Title: Proteome of human blood monocyte-derived M1 macrophages (GM-CSF, then LPS and IFN-γ) (1 to 207 of 3110)

CD14-positive monocytes were isolated from blood donors' buffy coats and matured into macrophages in vitro with GM-CSF for six days. They were then given bacterial lipopolysaccharide together with interferon-gamma for two days, the classic stimulus for the proinflammatory 'M1' state. Whole-cell lysates were measured by label-free mass spectrometry.

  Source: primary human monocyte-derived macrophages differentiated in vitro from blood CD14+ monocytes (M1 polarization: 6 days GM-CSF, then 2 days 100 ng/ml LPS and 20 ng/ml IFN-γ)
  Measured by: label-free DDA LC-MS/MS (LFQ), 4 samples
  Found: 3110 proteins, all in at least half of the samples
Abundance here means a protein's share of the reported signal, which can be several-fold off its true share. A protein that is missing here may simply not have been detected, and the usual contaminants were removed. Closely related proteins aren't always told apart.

  ACTG1 [P63261] | 70000 ppm
  VIM [P08670] | 40000 ppm
  H2AC14/H2AC12/H2AJ/… [Q99878] | 24000 ppm
  SOD2 [P04179] | 17000 ppm
  H4C1 [P62805] | 12000 ppm
  H2BC4/H2BC12L/H2BC12/… [P62807] | 11000 ppm
  EEF1A1/EEF1A1P5 [P68104] | 10000 ppm
  ANXA2/ANXA2P2 [P07355] | 10000 ppm
  PFN1 [P07737] | 9700 ppm
  HSPA5 [P11021] | 7900 ppm
  H3C1/H3-4/H3-3A/… [P68431] | 7500 ppm
  GAPDH [P04406] | 7300 ppm
  TUBA1A/TUBA3D/TUBA3C/… [Q71U36] | 6500 ppm
  PKM [P14618] | 5300 ppm
  HLA-DRA [P01903] | 5000 ppm
  LCP1 [P13796] | 4700 ppm
  TXN [P10599] | 4600 ppm
  CFL1 [P23528] | 4500 ppm
  MYH9 [P35579] | 4400 ppm
  CALR [P27797] | 4400 ppm
  GSN [P06396] | 4400 ppm
  SLC25A5 [P05141] | 4400 ppm
  ISG15 [P05161] | 4200 ppm
  H1-2 [P16403] | 4200 ppm
  HLA-DRB1 [P01911] | 4100 ppm
  S100A6 [P06703] | 3900 ppm
  LSP1 [P33241] | 3700 ppm
  YWHAE [P62258] | 3600 ppm
  ENO1 [P06733] | 3400 ppm
  PDIA3 [P30101] | 3400 ppm
  HNRNPA2B1 [P22626] | 3200 ppm
  ATP5F1B [P06576] | 3100 ppm
  RAB5A [P20339] | 3000 ppm
  PDIA6 [Q15084] | 3000 ppm
  PGAM1 [P18669] | 2900 ppm
  TUBA1B [P68363] | 2900 ppm
  S100A8 [P05109] | 2900 ppm
  FTL [P02792] | 2800 ppm
  FBP1 [P09467] | 2800 ppm
  TUBB [P07437] | 2800 ppm
  FTH1 [P02794] | 2800 ppm
  CYBB [P04839] | 2700 ppm
  ATP5F1A [P25705] | 2600 ppm
  WARS1 [P23381] | 2600 ppm
  RPS27A/UBB/UBC [P62979] | 2600 ppm
  PRDX1 [Q06830] | 2500 ppm
  CTSD [P07339] | 2500 ppm
  PSAP [P07602] | 2500 ppm
  ACTR3 [P61158] | 2500 ppm
  HSPA8 [P11142] | 2500 ppm
  RAB1A [P62820] | 2500 ppm
  PGK1 [P00558] | 2400 ppm
  PGD [P52209] | 2400 ppm
  FLNA [P21333] | 2400 ppm
  HSP90B1 [P14625] | 2400 ppm
  TPM4 [P67936] | 2400 ppm
  PPIB [P23284] | 2300 ppm
  ANXA5 [P08758] | 2300 ppm
  HSP90AB1 [P08238] | 2300 ppm
  TAPBP [O15533] | 2300 ppm
  CAPG [P40121] | 2300 ppm
  SQOR [Q9Y6N5] | 2300 ppm
  B2M [P61769] | 2200 ppm
  P4HB [P07237] | 2200 ppm
  TPI1 [P60174] | 2200 ppm
  AHCYL1 [O43865] | 2200 ppm
  CAP1 [Q01518] | 2200 ppm
  MDH2 [P40926] | 2200 ppm
  TALDO1 [P37837] | 2100 ppm
  ESYT1 [Q9BSJ8] | 2100 ppm
  RAB6A [P20340] | 2100 ppm
  AHNAK [Q09666] | 2100 ppm
  HNRNPU [Q00839] | 2100 ppm
  HLA-A [P04439] | 2100 ppm
  PPIA [P62937] | 2100 ppm
  TUBB4B [P68371] | 2100 ppm
  S100A11 [P31949] | 2000 ppm
  CTSB [P07858] | 2000 ppm
  TUBB8 [Q3ZCM7] | 2000 ppm
  BCAP31 [P51572] | 2000 ppm
  HADHA [P40939] | 2000 ppm
  ANXA1 [P04083] | 1900 ppm
  GPI [P06744] | 1900 ppm
  MYL6 [P60660] | 1900 ppm
  RPN2 [P04844] | 1900 ppm
  MARCKS [P29966] | 1800 ppm
  PLCB2 [Q00722] | 1800 ppm
  ALDOA [P04075] | 1800 ppm
  TMSB4X [P62328] | 1800 ppm, detected in 3 of 4
  H1-5 [P16401] | 1800 ppm
  MSN [P26038] | 1800 ppm
  PRDX3 [P30048] | 1800 ppm
  CD44 [P16070] | 1800 ppm
  MYL12A/MYL12B [P19105] | 1800 ppm
  GBP1 [P32455] | 1700 ppm
  RHOG [P84095] | 1700 ppm
  ACTR2 [P61160] | 1700 ppm
  RTN4 [Q9NQC3] | 1700 ppm
  RAB7A [P51149] | 1700 ppm
  CLIC1 [O00299] | 1600 ppm
  HSPA1B/HSPA1A [P0DMV9] | 1600 ppm
  CES1 [P23141] | 1600 ppm
  ACTN4 [O43707] | 1500 ppm
  CANX [P27824] | 1500 ppm
  CALM3/CALM2/CALM1 [P0DP25] | 1500 ppm
  ANXA11 [P50995] | 1500 ppm
  IDO1 [P14902] | 1500 ppm
  TKT [P29401] | 1500 ppm
  HMGN2 [P05204] | 1400 ppm
  S100A4 [P26447] | 1400 ppm
  ARHGDIB [P52566] | 1400 ppm
  S100A9 [P06702] | 1400 ppm
  GNAI2 [P04899] | 1400 ppm
  YWHAZ [P63104] | 1400 ppm
  ACTN1 [P12814] | 1300 ppm
  HNRNPA1/HNRNPA1L2 [P09651] | 1300 ppm
  SLC25A3 [Q00325] | 1300 ppm
  HLA-C [P10321] | 1300 ppm
  IQGAP1 [P46940] | 1300 ppm
  PLEK [P08567] | 1300 ppm
  RAC2 [P15153] | 1300 ppm
  HSPD1 [P10809] | 1300 ppm
  AAAS [Q9NRG9] | 1300 ppm
  CSTB [P04080] | 1300 ppm
  CYBA [P13498] | 1300 ppm
  RPLP0/RPLP0P6 [P05388] | 1300 ppm
  HSPA9 [P38646] | 1300 ppm
  LDHA [P00338] | 1300 ppm
  EFTUD2 [Q15029] | 1300 ppm
  ARPC1B [O15143] | 1300 ppm
  PIK3AP1 [Q6ZUJ8] | 1200 ppm
  MX1 [P20591] | 1200 ppm
  ARPC4 [P59998] | 1200 ppm
  HNRNPK [P61978] | 1200 ppm
  H2BC21/H2BC11/H2BC3/… [Q16778] | 1200 ppm
  NCF1 [P14598] | 1200 ppm
  ARL8A [Q96BM9] | 1200 ppm
  TPP1 [O14773] | 1200 ppm
  NMES1 [Q9C002] | 1200 ppm
  CLTC [Q00610] | 1200 ppm
  MACROH2A1 [O75367] | 1200 ppm
  RHOA [P61586] | 1200 ppm
  CS [O75390] | 1200 ppm
  ARPC2 [O15144] | 1200 ppm
  TPM3 [P06753] | 1200 ppm
  TAP1 [Q03518] | 1200 ppm
  PDIA4 [P13667] | 1200 ppm
  ASAH1 [Q13510] | 1200 ppm
  IDH2 [P48735] | 1100 ppm
  HNRNPC [P07910] | 1100 ppm
  DLD [P09622] | 1100 ppm
  ARPC5 [O15511] | 1100 ppm
  FSCN1 [Q16658] | 1100 ppm
  PTPN6 [P29350] | 1100 ppm
  LAMP1 [P11279] | 1100 ppm
  ATP6V1B2 [P21281] | 1100 ppm
  NIPSNAP2 [O75323] | 1100 ppm
  HNRNPA0 [Q13151] | 1100 ppm
  ARL6IP5 [O75915] | 1100 ppm
  ATP6V1A [P38606] | 1100 ppm
  VDAC1 [P21796] | 1100 ppm
  PRKCSH [P14314] | 1000 ppm
  ITGB2 [P05107] | 1000 ppm
  CD274 [Q9NZQ7] | 1000 ppm
  CD40 [P25942] | 1000 ppm
  COX4I1 [P13073] | 1000 ppm
  EEF2 [P13639] | 1000 ppm
  RPLP2 [P05387] | 1000 ppm
  COTL1 [Q14019] | 1000 ppm
  TNFAIP2 [Q03169] | 1000 ppm
  HSD17B4 [P51659] | 1000 ppm
  VDAC2 [P45880] | 1000 ppm
  MT-CO2 [P00403] | 1000 ppm
  ARF4 [P18085] | 1000 ppm
  HLA-DQA2 [P01906] | 1000 ppm
  PCBP1 [Q15365] | 990 ppm
  GDI2 [P50395] | 970 ppm
  IFI30 [P13284] | 970 ppm
  RAP1B/RAP1BL [P61224] | 960 ppm
  CAPZA1 [P52907] | 950 ppm
  DECR1 [Q16698] | 940 ppm
  CD9 [P21926] | 940 ppm
  TFRC [P02786] | 930 ppm
  RPN1 [P04843] | 930 ppm
  COMT [P21964] | 910 ppm
  HSP90AA1 [P07900] | 900 ppm
  RNH1 [P13489] | 900 ppm
  GNB2 [P62879] | 900 ppm
  NCEH1 [Q6PIU2] | 900 ppm
  GNG5 [P63218] | 900 ppm
  LAP3 [P28838] | 890 ppm
  ICAM1 [P05362] | 890 ppm
  NME2 [P22392] | 890 ppm
  PLAUR [Q03405] | 890 ppm
  RPL23 [P62829] | 890 ppm
  VCP [P55072] | 880 ppm
  GSTP1 [P09211] | 880 ppm
  CDC42 [P60953] | 880 ppm
  ARF1/ARF3 [P84077] | 860 ppm
  SERPINB1 [P30740] | 850 ppm
  SAMHD1 [Q9Y3Z3] | 850 ppm
  CD81 [P60033] | 850 ppm
  UBA2 [Q9UBT2] | 840 ppm
  HNRNPA3 [P51991] | 830 ppm
  CAPZB [P47756] | 820 ppm
  NPM1 [P06748] | 820 ppm
  PRKDC [P78527] | 820 ppm

Cytoskeletal proteins such as actin, vimentin, profilin and cofilin lead the list, alongside histones and glycolytic enzymes. Inflammatory activation shows in MHC class II chains (HLA-DRA, HLA-DRB1), the interferon-induced ISG15, the phagocyte oxidase subunit CYBB and the LPS-inducible mitochondrial superoxide dismutase SOD2.